Human ovarian cancer ascites: vesicle-rich versus soluble protein fraction from size-exclusion chromatography (1 to 218 of 437)

Cell-free ascites from patients with high-grade serous ovarian carcinoma was separated by size-exclusion chromatography into two fractions. The early fraction carries extracellular vesicles, and the later one holds the bulk of soluble proteins. Comparing the two fractions from the same fluid shows which proteins travel with vesicles rather than freely in solution. A few samples came from benign control fluids.

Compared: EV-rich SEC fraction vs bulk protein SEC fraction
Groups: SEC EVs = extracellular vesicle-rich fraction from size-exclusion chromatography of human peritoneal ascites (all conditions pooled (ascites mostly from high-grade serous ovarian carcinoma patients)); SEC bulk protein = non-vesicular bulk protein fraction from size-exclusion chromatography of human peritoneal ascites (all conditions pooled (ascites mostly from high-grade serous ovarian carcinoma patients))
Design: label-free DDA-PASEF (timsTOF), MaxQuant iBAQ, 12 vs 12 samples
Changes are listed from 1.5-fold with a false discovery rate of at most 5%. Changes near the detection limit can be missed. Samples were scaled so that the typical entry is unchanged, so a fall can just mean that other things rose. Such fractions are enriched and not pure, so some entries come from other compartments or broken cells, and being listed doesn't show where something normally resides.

Of 673 proteins tested, 281 were higher and 156 lower in “SEC EVs” than in “SEC bulk protein”.

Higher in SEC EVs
MUC16	180×, 6/6 agree
SSC5D	150×, 4/4 agree
ANXA1	150×, 8/8 agree
SLC4A1	140×, 7/7 agree
ANXA2/ANXA2P2	140×, 11/11 agree
CLIC4	130×, 3/3 agree
ANXA5	130×, 4/4 agree
ANXA6	120×, 5/5 agree
GNAI2	110×, 2/2 agree
MSN	110×, 7/7 agree
VCAN	110×, 8/8 agree
CD9	100×, 2/2 agree
SLC2A1	94×, 3/3 agree
HAPLN1	89×, 2/2 agree
SPTA1	84×, 6/6 agree
MUC1	84×, 2/2 agree
NID2	73×, 4/4 agree
ANK1	69×, 2/2 agree
CANX	67×, 2/2 agree
ABI3BP	67×, 9/9 agree
ANXA3	65×, 2/2 agree
EZR	59×, 8/8 agree
SPTB	57×, 4/4 agree
RAB10	56×, 3/3 agree
MYH10	55×, 4/4 agree
ATP1A1	50×, 2/2 agree
ANPEP	50×, 4/4 agree
BLVRB	49×, 2/2 agree
PDIA3	48×, 3/3 agree
PTX3	46×, 5/5 agree
PRKCSH	44×, 2/2 agree
SELENBP1	43×, 2/2 agree
MVP	43×, 3/3 agree
ANXA4	42×, 2/2 agree
HYOU1	42×, 3/3 agree
CLDN3	41×, 2/2 agree
EMILIN2	41×, 5/5 agree
GANAB	40×, 2/2 agree
GDI2	40×, 5/5 agree
GNB2	39×, 3/3 agree
HLA-DRA	35×, 2/2 agree
COL3A1	35×, 9/10 agree
RPS4X	34×, 3/3 agree
VWF	34×, 11/11 agree
LAMA4	34×, 7/7 agree
IQGAP1	33×, 10/11 agree
VAT1	33×, 2/2 agree
LAMA5	33×, 3/3 agree
SDCBP	31×, 2/2 agree
AHNAK	31×, 5/5 agree
BASP1	30×, 6/6 agree
PGM1	30×, 2/2 agree
B2M	29×, 8/8 agree
COL1A1	26×, 12/12 agree
COL1A2	26×, 11/11 agree
TFRC	26×, 3/3 agree
ARHGDIA	26×, 2/2 agree
PPP2R1A	25×, 3/3 agree
MYH9	25×, 10/10 agree
RPL9	25×, 2/2 agree
IFITM3	24×, 4/4 agree
HSPD1	24×, 2/2 agree
CAPN2	23×, 2/2 agree
CLIC1	23×, 10/10 agree
SERPINH1	23×, 6/6 agree
VDAC2	23×, 2/2 agree
HLA-A	23×, 7/7 agree
CPNE3	22×, 3/3 agree
NUCB2	22×, 2/2 agree
COPB1	21×, 2/2 agree
H4C1	21×, 9/9 agree
CALR	21×, 4/4 agree
ATP6V1A	20×, 2/2 agree
PDCD6IP	20×, 3/3 agree
RPL7	20×, 5/5 agree
PCBP2	19×, 2/2 agree
RAB1B	19×, 2/2 agree
RPL18	19×, 2/2 agree
TCP1	19×, 4/4 agree
SEPTIN11	19×, 2/2 agree
CTNNA1	19×, 3/3 agree
FGL2	19×, 2/2 agree
RPL13	19×, 2/2 agree
RPN1	18×, 2/2 agree
PHGDH	18×, 4/4 agree
ACTB	18×, 10/10 agree
HSPA5	17×, 8/8 agree
RPS27A/UBC/UBB/…	17×, 4/4 agree
CLTC	17×, 10/10 agree
DARS1	17×, 2/2 agree
LPA	16×, 10/11 agree
PLS3	16×, 5/6 agree
JUP	16×, 5/5 agree
PGK1	16×, 8/8 agree
EIF4A2	15×, 2/2 agree
CPT2	15×, 2/2 agree
RAP1B/RAP1BL	15×, 2/2 agree
YWHAZ	15×, 12/12 agree
RTN4	15×, 2/2 agree
PSMD5	15×, 2/2 agree
CAND1	15×, 6/6 agree
COL6A3	15×, 11/11 agree
PPP1CB	14×, 4/4 agree
EHD1	14×, 2/2 agree
LGALS1	14×, 5/5 agree
STAT1	13×, 2/2 agree
PDIA6	13×, 3/3 agree
ATP2B4	13×, 2/2 agree
GSTP1	13×, 5/5 agree

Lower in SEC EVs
IGLV3-21	55×, 4/4 agree
IGHV3-38-3	44×, 2/2 agree
ADIPOQ	33×, 4/4 agree
IGHV2-26	29×, 3/3 agree
SERPINA7	29×, 4/4 agree
SHBG	25×, 3/3 agree
IGLV2-23	24×, 3/3 agree
IGHV3-43	24×, 3/3 agree
CFI	21×, 12/12 agree
CPN1	21×, 7/7 agree
A1BG	20×, 12/12 agree
IGLV3-16	20×, 3/3 agree
CFH	19×, 12/12 agree
CLEC3B	19×, 2/2 agree
IGHG4	18×, 12/12 agree
F12	18×, 4/4 agree
LRG1	18×, 11/11 agree
CRP	18×, 6/6 agree
AFM	16×, 10/10 agree
IGKV3-15	16×, 2/2 agree
LUM	16×, 11/11 agree
CFB	15×, 12/12 agree
C2	15×, 10/10 agree
ATRN	15×, 3/3 agree
IGLC7	15×, 8/8 agree
IGKV1-5	14×, 11/11 agree
TF	14×, 12/12 agree
IGKV6D-21	14×, 4/4 agree
BCHE	13×, 5/5 agree
PZP	13×, 12/12 agree
CUL7	13×, 6/6 agree
CFHR3	12×, 2/2 agree
HPX	12×, 12/12 agree
IGHG2	12×, 12/12 agree
ABCF1	12×, 9/9 agree
IGHG3	11×, 12/12 agree
AHSG	10×, 12/12 agree
IGKV1-27	10×, 5/5 agree
IGHV2-5	10×, 9/9 agree
IGLV1-40	10×, 9/9 agree
ORM1	9.8×, 12/12 agree
CPN2	9.7×, 10/10 agree
SERPING1	9.5×, 12/12 agree
IGHV1-24	9.4×, 6/6 agree
UCHL3	9.2×, 7/7 agree
IGKV1-17	9.2×, 10/10 agree
IGKV3-11/IGKV3D-11	9.2×, 9/9 agree
IGLV3-9	8.9×, 11/11 agree
IGHG1	8.9×, 12/12 agree
AZGP1	8.6×, 12/12 agree
CP	8.6×, 12/12 agree
SERPINA3	8.6×, 12/12 agree
IGHV3-33	8.4×, 2/2 agree
ORM2	8.4×, 12/12 agree
A2M	8.3×, 12/12 agree
IGKV1D-16	8.3×, 2/2 agree
SERPINF1	8×, 9/11 agree
IGLV4-69	7.9×, 6/6 agree
SERPINA1	7.9×, 12/12 agree
IGHV3-21	7.8×, 11/11 agree
HP	7.8×, 12/12 agree
IGHV4-38-2	7.6×, 12/12 agree
TTR	7.5×, 12/12 agree
IGKV1D-39/IGKV1-39	7.3×, 4/4 agree
IGKV4-1	7.2×, 12/12 agree
IGLV4-60	7.1×, 3/3 agree
IGLV1-47	6.9×, 9/9 agree
IGHA1	6.9×, 12/12 agree
IGHV6-1	6.8×, 2/2 agree
C5	6.7×, 12/12 agree
IGLV3-19	6.7×, 7/7 agree
IGKV1-8/IGKV1-9	6.6×, 11/11 agree
KLKB1	6.6×, 12/12 agree
IGHV3-38	6.4×, 6/6 agree
IGHV3-48	6.3×, 4/4 agree
ALDH3A2	6.3×, 5/5 agree
CFHR1	6.3×, 11/11 agree
IGKV3-20	6.2×, 12/12 agree
IGFALS	6.1×, 9/11 agree
GC	6×, 11/12 agree
C3	6×, 12/12 agree
SERPINA4	6×, 10/11 agree
F13B	5.9×, 7/8 agree
IGHV1OR15-1	5.9×, 4/4 agree
SERPIND1	5.7×, 11/12 agree
IGHV3-11	5.7×, 4/4 agree
BAIAP2L1	5.7×, 3/3 agree
IGHV3-9	5.6×, 9/9 agree
ALB	5.6×, 12/12 agree
SERPINC1	5.6×, 12/12 agree
IGHV1-3	5.6×, 8/9 agree
IGKV1-13/IGKV1D-13	5.6×, 4/4 agree
IGKV1-33/IGKV1D-33	5.6×, 10/12 agree
APCS	5.5×, 11/11 agree
PGLYRP2	5.2×, 9/11 agree
IGLL5/IGLC1	5.1×, 12/12 agree
LMNA	5.1×, 5/6 agree
IGHD	5×, 3/3 agree
AGT	5×, 12/12 agree
ITIH4	4.9×, 12/12 agree
IGHV1-69D	4.9×, 4/5 agree
IGLV2-11	4.9×, 4/4 agree
GPX3	4.9×, 3/3 agree
SERPINA6	4.8×, 8/9 agree
IGHV3-49	4.7×, 8/9 agree
IGHV1-2	4.7×, 8/10 agree
IGHV5-51	4.6×, 11/12 agree
C8G	4.5×, 12/12 agree
GPLD1	4.5×, 3/3 agree

The vesicle fraction is enriched for membrane and membrane-associated proteins, including annexins, CD9, moesin, ezrin, GLUT1 and Na/K-ATPase. It also carries the ovarian cancer antigen MUC16 (CA125) and MUC1. Red cell membrane proteins (band 3, spectrins, ankyrin-1) are also enriched, so part of the vesicle fraction comes from erythrocytes. Soluble plasma proteins such as complement factors, immunoglobulin variable regions, transferrin, SHBG and thyroxine-binding globulin are relatively higher in the bulk fraction.